Title: Cdhr2 (Cadherin-related family member 2), Mus musculus

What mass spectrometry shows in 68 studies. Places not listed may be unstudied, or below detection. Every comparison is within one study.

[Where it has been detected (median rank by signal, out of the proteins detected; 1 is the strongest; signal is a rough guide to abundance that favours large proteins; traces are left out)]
* feces (Mus musculus with microbial community) | no. 7 of 170 (1 study)
* feces | no. 27 of 560 (2 studies, 9 to 45)
* feces (microbial community with Mus musculus) | no. 38 of 500 (4 studies, 9 to 61)
* cecal contents (microbial community with Mus musculus) | no. 79 of 1800 (1 study)
* intestine | no. 540 of 6000 (4 studies, 230 to 1000)
* colon epithelium (Mus musculus with Citrobacter rodentium) | no. 580 of 6300 (1 study)
* jejunum | no. 630 of 4500 (4 studies, 270 to 1400)
* intestinal smooth muscle | no. 330 of 960 (1 study)
* ileum | no. 700 of 3800 (2 studies, 600 to 790)
* small intestine | no. 910 of 6000 (2 studies, 880 to 930)
* intestinal villus | no. 430 of 1000 (1 study)
* small intestine epithelium | no. 920 of 4200 (2 studies, 600 to 1200)
* colon epithelial cells | no. 1100 of 5800 (4 studies, 750 to 1300)
* cecum | no. 1000 of 4200 (1 study)
* proximal colon | no. 1300 of 5900 (1 study)
* distal colon | no. 1400 of 6000 (1 study)
* intestinal epithelial cells | no. 1700 of 7300 (1 study)
* muscle | no. 1300 of 3500 (1 study)
* pancreatic cancer cells | no. 1800 of 7100 (1 study)
* colonic mucus | no. 890 of 1500 (1 study)
* kidney tubules | no. 1900 of 6100 (2 studies, 1700 to 2100)
* intestinal organoids | no. 1300 of 2700 (1 study)
* intestinal crypts | no. 1600 of 3800 (2 studies, 1300 to 1900)
* kidney | no. 2100 of 5500 (20 studies, middle half 1700 to 2700)
* colon | no. 2000 of 4400 (8 studies, middle half 1400 to 2500)
* blood plasma | no. 1600 of 2400 (1 study)
* large intestine | no. 3500 of 7300 (1 study)
* MIN6 cells | no. 3800 of 8300 (1 study)
* colon (Mus musculus with Citrobacter rodentium) | no. 3000 of 4700 (1 study)
* brain | no. 3500 of 6000 (3 studies, 2700 to 6500)
* Paneth cells | no. 3100 of 4600 (1 study)
* Paneth cells (Mus musculus with Salmonella enterica) | no. 3100 of 4600 (1 study)

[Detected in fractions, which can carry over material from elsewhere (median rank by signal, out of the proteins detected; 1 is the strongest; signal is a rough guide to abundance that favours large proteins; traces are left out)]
* feces, extracellular proteins (Mus musculus with microbial community) | no. 21 of 370 (1 study)
* pancreatic cancer cells, cell surface | no. 62 of 590 (1 study)
* intestine, integral membranes | no. 340 of 1900 (1 study)
* intestinal organoids, mitochondria | no. 780 of 2700 (1 study)
* retina, membranes | no. 1000 of 4200 (1 study)

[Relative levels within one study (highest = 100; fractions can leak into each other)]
* kidney 100, liver 18, brain 17
* kidney 100, liver 27, brain 20
* small intestine 100, kidney 55, large intestine 21

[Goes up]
* EpCAM+ colonic epithelial cells sorted from distal colon of C57BL/6 mice | C. rodentium-attached vs non-attached cells, wild-type infection at 6 dpi | 1.4× (n=3)
* mini-gut organoids grown from mouse Lgr5+ intestinal stem cells in Matrigel | differentiated enterocyte-like state (Wnt inhibition with IWP-2) vs crypt-like state (Wnt stimulation with CHIR99021) | 7.6× (n=3)
* mini-gut organoids grown in Matrigel from mouse Lgr5+ intestinal stem cells | differentiated (Wnt inhibition, IWP-2) vs crypt-like (Wnt stimulation, CHIR99021) | 7.6× (n=3)
* small intestinal organoids from VillinCreER T2 Cdk8 flox/flox Cdk19 knockout mice | 4-OHT-induced Cdk8 deletion (Cdk8/19 knockout) vs ethanol vehicle | 1.5× (n=3)
* kidney of C57BL/6J mice | 4 weeks vs 1 week of age | 1.7× (n=10)

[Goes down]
* colon of adult C57BL/6 mice | DSS-induced colitis vs healthy control | 1.5× (n=2)
* isolated colonic epithelial cells of mice | Citrobacter rodentium infection (14 days) vs uninfected, in epithelial Dhps-deleted mice | 2.5× (n=3)
* EpCAM+ colonic epithelial cells sorted from distal colon of C57BL/6 mice | wild-type C. rodentium-attached cells (6 dpi) vs uninfected | 1.6× (n=3)
* EpCAM+ colonic epithelial cells sorted from distal colon of C57BL/6 mice | CRM12 C. rodentium-attached cells (6 dpi) vs uninfected | 1.4× (n=3)
* intestinal epithelial cells isolated from the colon of mice | wild-type Citrobacter rodentium infection vs uninfected | 1.4× (n=2)
* kidney of mice with hepatocyte-specific Uox deletion and control mice | liver-specific Uox knockout vs control | 1.7× (n=6)
* mouse MIN6 pancreatic beta-cells | Tmed6 knockdown vs control | 1.6× (n=4)

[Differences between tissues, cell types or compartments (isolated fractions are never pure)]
* laser-capture microdissected regions of mouse small intestine | crypt region (Paneth cell-enriched) vs villi | 3.6× lower (n=3)
* Mus musculus | villi vs crypts, both pair-fed | 5.1× higher (n=7)
* Mus musculus | kidney vs brain | 5.8× higher (n=2)
* Mus musculus | kidney vs brain | 4.9× higher (n=2)